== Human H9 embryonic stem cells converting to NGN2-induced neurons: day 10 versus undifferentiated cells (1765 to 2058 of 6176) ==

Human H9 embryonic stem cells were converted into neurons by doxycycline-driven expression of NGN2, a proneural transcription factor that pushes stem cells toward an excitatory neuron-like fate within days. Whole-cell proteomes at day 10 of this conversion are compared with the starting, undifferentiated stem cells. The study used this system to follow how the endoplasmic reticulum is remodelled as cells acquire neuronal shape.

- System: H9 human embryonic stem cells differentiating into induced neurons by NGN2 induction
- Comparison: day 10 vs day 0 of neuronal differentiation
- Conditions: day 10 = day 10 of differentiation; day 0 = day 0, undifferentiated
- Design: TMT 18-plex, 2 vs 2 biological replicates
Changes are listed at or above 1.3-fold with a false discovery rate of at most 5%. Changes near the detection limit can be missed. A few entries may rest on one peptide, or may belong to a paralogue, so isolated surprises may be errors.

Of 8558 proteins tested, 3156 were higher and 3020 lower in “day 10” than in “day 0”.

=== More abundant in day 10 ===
SNX4: 3.2x, 2/2 agree, q=4e-07; RAB22A: 3.2x, 2/2 agree, q=3e-06; CORO7: 3.2x, 2/2 agree, q=3e-07; FGFRL1: 3.2x, 2/2 agree, q=9e-07; PTS: 3.2x, 2/2 agree, q=2e-06; MEA1: 3.2x, 2/2 agree, q=4e-05; DOCK8: 3.2x, 2/2 agree, q=7e-07; ACYP1: 3.2x, 2/2 agree, q=3e-07; SLC16A7: 3.2x, 2/2 agree, q=9e-05; QDPR: 3.2x, 2/2 agree, q=2e-07; NSF: 3.2x, 2/2 agree, q=3e-07.
IRF2BP2: 3.2x, 2/2 agree, q=4e-07; DENND2A: 3.2x, 2/2 agree, q=1e-05; CCDC93: 3.1x, 2/2 agree, q=4e-07; MYO6: 3.1x, 2/2 agree, q=3e-07; CACNA2D1: 3.1x, 2/2 agree, q=2e-07; B3GAT3: 3.1x, 2/2 agree, q=4e-07; ARHGEF12: 3.1x, 2/2 agree, q=2e-07; DOCK11: 3.1x, 2/2 agree, q=2e-06; RELA: 3.1x, 2/2 agree, q=1e-06; SEZ6: 3.1x, 2/2 agree, q=2e-06; HOOK3: 3.1x, 2/2 agree, q=4e-07.
ULK3: 3.1x, 2/2 agree, q=5e-07; RBBP9: 3.1x, 2/2 agree, q=3e-06; GDPD1: 3.1x, 2/2 agree, q=2e-07; LAMTOR5: 3.1x, 2/2 agree, q=0.0002; SERPINB8: 3.1x, 2/2 agree, q=1e-06; PPME1: 3.1x, 2/2 agree, q=2e-07; NAGLU: 3.1x, 2/2 agree, q=2e-07; TUBB4B: 3.1x, 2/2 agree, q=9e-07; PLPPR3: 3.1x, 2/2 agree, q=2e-06; FAM174A: 3.1x, 2/2 agree, q=3e-05; PYGB: 3.1x, 2/2 agree, q=2e-07.
DOP1B: 3.1x, 2/2 agree, q=4e-07; TMEM68: 3.1x, 2/2 agree, q=4e-07; RTN4: 3.1x, 2/2 agree, q=3e-07; OPHN1: 3.1x, 2/2 agree, q=2e-05; TMLHE: 3.1x, 2/2 agree, q=2e-06; PCDHGB1: 3.1x, 2/2 agree, q=4e-06; ASAP1: 3.1x, 2/2 agree, q=4e-07; HINT2: 3.1x, 2/2 agree, q=2e-06; PTPN4: 3.1x, 2/2 agree, q=4e-06; RABGAP1: 3.1x, 2/2 agree, q=2e-07; H4C1: 3.1x, 2/2 agree, q=0.001.
TXNIP: 3.1x, 2/2 agree, q=8e-05; RFXANK: 3.1x, 2/2 agree, q=9e-07; KCNN1: 3.1x, 2/2 agree, q=2e-05; POMT1: 3.1x, 2/2 agree, q=7e-07; PGAM2: 3.1x, 2/2 agree, q=2e-06; CDK5: 3.1x, 2/2 agree, q=5e-07; PYROXD2: 3.1x, 2/2 agree, q=2e-06; CAMK4: 3.1x, 2/2 agree, q=3e-07; PTPDC1: 3.1x, 2/2 agree, q=3e-06; GMIP: 3.1x, 2/2 agree, q=4e-07; ACTR10: 3.1x, 2/2 agree, q=3e-06.
GDF11: 3x, 2/2 agree, q=3e-06; SEMA4G: 3x, 2/2 agree, q=2e-05; LARP7: 3x, 2/2 agree, q=2e-07; NUDT3: 3x, 2/2 agree, q=2e-06; GPC6: 3x, 2/2 agree, q=6e-07; GALC: 3x, 2/2 agree, q=2e-06; ASRGL1: 3x, 2/2 agree, q=1e-06; ST8SIA3: 3x, 2/2 agree, q=6e-07; PDCD4: 3x, 2/2 agree, q=5e-06; RAB4B: 3x, 2/2 agree, q=3e-06; DNAAF9: 3x, 2/2 agree, q=3e-06.
NT5DC2: 3x, 2/2 agree, q=2e-07; SEMA5B: 3x, 2/2 agree, q=2e-06; CTBP1: 3x, 2/2 agree, q=4e-06; YWHAZ: 3x, 2/2 agree, q=9e-06; RHOBTB3: 3x, 2/2 agree, q=8e-06; ATP7A: 3x, 2/2 agree, q=7e-07; MANF: 3x, 2/2 agree, q=6e-05; ALDH6A1: 3x, 2/2 agree, q=5e-07; EPHA7: 3x, 2/2 agree, q=1e-05; COQ7: 3x, 2/2 agree, q=4e-07; NRP2: 3x, 2/2 agree, q=4e-07.
LYRM1: 3x, 2/2 agree, q=9e-07; ARHGAP28: 3x, 2/2 agree, q=2e-07; ZC2HC1A: 3x, 2/2 agree, q=5e-07; B3GLCT: 3x, 2/2 agree, q=6e-07; RIMS3: 3x, 2/2 agree, q=2e-05; ARL6: 3x, 2/2 agree, q=2e-06; VWA5B2: 3x, 2/2 agree, q=2e-05; OCRL: 3x, 2/2 agree, q=2e-07; DCAKD: 3x, 2/2 agree, q=2e-07; CRBN: 3x, 2/2 agree, q=4e-06; RAB5B: 3x, 2/2 agree, q=3e-07.
WIPI2: 3x, 2/2 agree, q=1e-05; EFS: 3x, 2/2 agree, q=2e-06; TOLLIP: 3x, 2/2 agree, q=7e-07; IRAG1: 3x, 2/2 agree, q=2e-05; ALDH4A1: 3x, 2/2 agree, q=3e-07; LINC00526: 3x, 2/2 agree, q=1e-05; LIG4: 3x, 2/2 agree, q=2e-06; SLC35B4: 3x, 2/2 agree, q=0.0001; EPB41L5: 3x, 2/2 agree, q=3e-07; NIPSNAP2: 3x, 2/2 agree, q=9e-06; ADAM9: 3x, 2/2 agree, q=2e-06.
FMNL2: 3x, 2/2 agree, q=2e-06; FXYD6: 3x, 2/2 agree, q=1e-06; DENND4A: 3x, 2/2 agree, q=6e-07; YWHAE: 2.9x, 2/2 agree, q=2e-07; NRAS: 2.9x, 2/2 agree, q=3e-05; THEM4: 2.9x, 2/2 agree, q=2e-07; HCFC2: 2.9x, 2/2 agree, q=3e-05; REPS2: 2.9x, 2/2 agree, q=2e-05; GUCY1B1: 2.9x, 2/2 agree, q=6e-05; MCFD2: 2.9x, 2/2 agree, q=2e-05; MPRIP: 2.9x, 2/2 agree, q=3e-07.
RFX5: 2.9x, 2/2 agree, q=2e-05; ZNF512: 2.9x, 2/2 agree, q=8e-07; TULP4: 2.9x, 2/2 agree, q=2e-05; PRKAR2A: 2.9x, 2/2 agree, q=2e-07; TMEM184C: 2.9x, 2/2 agree, q=0.001; SNX19: 2.9x, 2/2 agree, q=4e-07; ABHD2: 2.9x, 2/2 agree, q=2e-05; TMEM143: 2.9x, 2/2 agree, q=4e-06; PTPN9: 2.9x, 2/2 agree, q=3e-07; SEPSECS: 2.9x, 2/2 agree, q=1e-05; CRYZL1: 2.9x, 2/2 agree, q=3e-07.
MT-ND4: 2.9x, 2/2 agree, q=1e-05; TMCC1: 2.9x, 2/2 agree, q=2e-06; GALNT11: 2.9x, 2/2 agree, q=7e-06; GPR161: 2.9x, 2/2 agree, q=2e-05; DERA: 2.9x, 2/2 agree, q=4e-07; EPS8: 2.9x, 2/2 agree, q=6e-07; TMEM63C: 2.9x, 2/2 agree, q=8e-05; SLK: 2.9x, 2/2 agree, q=5e-07; EEIG2: 2.9x, 2/2 agree, q=2e-05; IGSF3: 2.9x, 2/2 agree, q=2e-06; TUBA1A: 2.9x, 2/2 agree, q=8e-07.
GSTK1: 2.9x, 2/2 agree, q=1e-06; LONRF2: 2.9x, 2/2 agree, q=3e-06; ANKRD50: 2.9x, 2/2 agree, q=2e-06; SLC25A10: 2.9x, 2/2 agree, q=1e-06; INPP4B: 2.9x, 2/2 agree, q=2e-05; C10orf53: 2.9x, 2/2 agree, q=9e-06; SERINC1: 2.9x, 2/2 agree, q=1e-05; CAMKV: 2.9x, 2/2 agree, q=3e-07; PRIMPOL: 2.9x, 2/2 agree, q=2e-06; BCS1L: 2.9x, 2/2 agree, q=4e-07; MARCHF5: 2.8x, 2/2 agree, q=5e-07.
CYB5R4: 2.8x, 2/2 agree, q=3e-06; KAZN: 2.8x, 2/2 agree, q=1e-06; ERCC4: 2.8x, 2/2 agree, q=3e-07; E7EVH7 (readthrough, Kinesin light chain): 2.8x, 2/2 agree, q=3e-07.

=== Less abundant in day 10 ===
GPBP1: 2.9x, 2/2 agree, q=3e-07; RAB11A: 2.9x, 2/2 agree, q=7e-05; ORC2: 2.9x, 2/2 agree, q=6e-07; HSP90AB1: 2.9x, 2/2 agree, q=9e-06; HS6ST2: 2.9x, 2/2 agree, q=0.0007; ARHGAP18: 2.9x, 2/2 agree, q=6e-07; TTLL12: 2.9x, 2/2 agree, q=3e-07; AP1S3: 2.9x, 2/2 agree, q=3e-06; B4GALT1: 2.9x, 2/2 agree, q=6e-06; HMOX1: 2.9x, 2/2 agree, q=1e-06; ZNF114: 2.9x, 2/2 agree, q=2e-06; IPMK: 2.8x, 2/2 agree, q=8e-07; DDX11: 2.8x, 2/2 agree, q=6e-07; HDAC10: 2.8x, 2/2 agree, q=2e-06; USP37: 2.8x, 2/2 agree, q=3e-07; SERPINH1: 2.8x, 2/2 agree, q=8e-07; DNAJA3: 2.8x, 2/2 agree, q=3e-07; PRMT3: 2.8x, 2/2 agree, q=1e-06; RIOX1: 2.8x, 2/2 agree, q=5e-07; DDX49: 2.8x, 2/2 agree, q=8e-07; ORC3: 2.8x, 2/2 agree, q=3e-05; NVL: 2.8x, 2/2 agree, q=3e-07; IMP3: 2.8x, 2/2 agree, q=2e-05; GAR1: 2.8x, 2/2 agree, q=2e-05; HSPA9: 2.8x, 2/2 agree, q=8e-07.
ANKRD27: 2.8x, 2/2 agree, q=2e-05; SUMO1: 2.8x, 2/2 agree, q=3e-06; EIF2S1: 2.8x, 2/2 agree, q=8e-06; KLHDC4: 2.8x, 2/2 agree, q=1e-06; TNFRSF21: 2.8x, 2/2 agree, q=8e-06; PLEKHG4: 2.8x, 2/2 agree, q=1e-05; POM121C: 2.8x, 2/2 agree, q=4e-07; IMPDH2: 2.8x, 2/2 agree, q=4e-07; B4GALT4: 2.8x, 2/2 agree, q=5e-05; ELL: 2.8x, 2/2 agree, q=8e-07; LIPA: 2.8x, 2/2 agree, q=0.0001; PLCB2: 2.8x, 2/2 agree, q=5e-05; PALM3: 2.8x, 2/2 agree, q=8e-07; SQLE: 2.8x, 2/2 agree, q=5e-07; SNAPC4: 2.8x, 2/2 agree, q=7e-07; SLC3A2: 2.8x, 2/2 agree, q=3e-07; RPL32: 2.8x, 2/2 agree, q=5e-05; MST1R: 2.8x, 2/2 agree, q=0.0001; GEMIN4: 2.8x, 2/2 agree, q=4e-07; SRRM1: 2.8x, 2/2 agree, q=2e-06; STARD4: 2.8x, 2/2 agree, q=5e-06; UBE2S: 2.8x, 2/2 agree, q=7e-07; APRT: 2.8x, 2/2 agree, q=4e-07; ECPAS: 2.8x, 2/2 agree, q=3e-07; CPXM1: 2.8x, 2/2 agree, q=7e-05.
EXO1: 2.8x, 2/2 agree, q=4e-06; TTC39C: 2.8x, 2/2 agree, q=1e-06; IVNS1ABP: 2.8x, 2/2 agree, q=2e-06; SOCS6: 2.8x, 2/2 agree, q=0.002; RAP1GAP2: 2.8x, 2/2 agree, q=3e-07; PTPN13: 2.8x, 2/2 agree, q=6e-07; TMEM135: 2.8x, 2/2 agree, q=1e-06; BPTF: 2.8x, 2/2 agree, q=3e-07; PSMB9: 2.8x, 2/2 agree, q=9e-05; MAP4K2: 2.7x, 2/2 agree, q=9e-07; LARP4: 2.7x, 2/2 agree, q=6e-07; PEX26: 2.7x, 2/2 agree, q=9e-06; ZC3H15: 2.7x, 2/2 agree, q=7e-07; AGTRAP: 2.7x, 2/2 agree, q=4e-06; PPHLN1: 2.7x, 2/2 agree, q=4e-07; ANK3: 2.7x, 2/2 agree, q=4e-07; LRRFIP1: 2.7x, 2/2 agree, q=3e-07; TASP1: 2.7x, 2/2 agree, q=2e-06; COL12A1: 2.7x, 2/2 agree, q=2e-05; RINL: 2.7x, 2/2 agree, q=0.0002; RPL35: 2.7x, 2/2 agree, q=1e-06; PLSCR1: 2.7x, 2/2 agree, q=2e-05; ZNF687: 2.7x, 2/2 agree, q=5e-06; PWP1: 2.7x, 2/2 agree, q=5e-06; RNF149: 2.7x, 2/2 agree, q=7e-06.
IGLON5: 2.7x, 2/2 agree, q=2e-06; CGNL1: 2.7x, 2/2 agree, q=6e-06; SRFBP1: 2.7x, 2/2 agree, q=1e-05; MIPEP: 2.7x, 2/2 agree, q=3e-07; SHROOM3: 2.7x, 2/2 agree, q=7e-07; URB1: 2.7x, 2/2 agree, q=9e-07; PPFIBP2: 2.7x, 2/2 agree, q=8e-07; LPP: 2.7x, 2/2 agree, q=5e-07; LAMB2: 2.7x, 2/2 agree, q=6e-07; OFD1: 2.7x, 2/2 agree, q=5e-07; NOC3L: 2.7x, 2/2 agree, q=3e-07; PPAN: 2.7x, 2/2 agree, q=0.0005; GRB10: 2.7x, 2/2 agree, q=8e-06; CFAP298: 2.7x, 2/2 agree, q=8e-07; URB2: 2.7x, 2/2 agree, q=1e-06; KCT2: 2.7x, 2/2 agree, q=6e-07; BEND3: 2.7x, 2/2 agree, q=7e-07; GRWD1: 2.7x, 2/2 agree, q=4e-07; ARFGEF1: 2.7x, 2/2 agree, q=4e-07; DYNC2I1: 2.7x, 2/2 agree, q=8e-05; NUP205: 2.7x, 2/2 agree, q=2e-06; PUS7: 2.7x, 2/2 agree, q=4e-07; BID: 2.7x, 2/2 agree, q=9e-06; PSMG4: 2.7x, 2/2 agree, q=2e-06; CTU2: 2.7x, 2/2 agree, q=1e-05.
RIPK2: 2.7x, 2/2 agree, q=9e-07; ADSS2: 2.7x, 2/2 agree, q=4e-07; SLC6A8: 2.7x, 2/2 agree, q=4e-06; SLC15A4: 2.7x, 2/2 agree, q=9e-06; NIFK: 2.7x, 2/2 agree, q=6e-07; JAK1: 2.7x, 2/2 agree, q=8e-06; CDK5RAP1: 2.7x, 2/2 agree, q=3e-05; NAA50: 2.7x, 2/2 agree, q=4e-07; KBTBD8: 2.7x, 2/2 agree, q=1e-06; CC2D1A: 2.7x, 2/2 agree, q=4e-07; GYG2: 2.7x, 2/2 agree, q=6e-05; FSAF1: 2.7x, 2/2 agree, q=5e-06; NACC1: 2.6x, 2/2 agree, q=1e-06; DONSON: 2.6x, 2/2 agree, q=0.0002; MGME1: 2.6x, 2/2 agree, q=5e-07; RRP1B: 2.6x, 2/2 agree, q=4e-07; CIP2A: 2.6x, 2/2 agree, q=3e-06; NFXL1: 2.6x, 2/2 agree, q=1e-06; DNAAF5: 2.6x, 2/2 agree, q=5e-06; EIF1AX: 2.6x, 2/2 agree, q=2e-06; RPS19BP1: 2.6x, 2/2 agree, q=2e-05; TROAP: 2.6x, 2/2 agree, q=6e-06; BUD23: 2.6x, 2/2 agree, q=1e-05; ZDHHC20: 2.6x, 2/2 agree, q=4e-06; RPL21: 2.6x, 2/2 agree, q=8e-07.
ACACB: 2.6x, 2/2 agree, q=8e-07; PHF6: 2.6x, 2/2 agree, q=5e-06; TUT1: 2.6x, 2/2 agree, q=2e-06; NHERF1: 2.6x, 2/2 agree, q=6e-07; TTF2: 2.6x, 2/2 agree, q=5e-05; MCCC1: 2.6x, 2/2 agree, q=3e-06; ANPEP: 2.6x, 2/2 agree, q=7e-07; GTPBP6: 2.6x, 2/2 agree, q=4e-07; MGA: 2.6x, 2/2 agree, q=5e-07; DIMT1: 2.6x, 2/2 agree, q=4e-07; TIMM10B: 2.6x, 2/2 agree, q=0.0001; ENY2: 2.6x, 2/2 agree, q=2e-05; ZNF280B: 2.6x, 2/2 agree, q=1e-05; HSD17B4: 2.6x, 2/2 agree, q=4e-07; METTL1: 2.6x, 2/2 agree, q=5e-06; RPL27A: 2.6x, 2/2 agree, q=3e-05; EIF2AK4: 2.6x, 2/2 agree, q=4e-07; BCAR3: 2.6x, 2/2 agree, q=8e-06; G3BP1: 2.6x, 2/2 agree, q=8e-07; MEGF10: 2.6x, 2/2 agree, q=6e-05; DDX3X: 2.6x, 2/2 agree, q=5e-07; TFB2M: 2.6x, 2/2 agree, q=5e-07.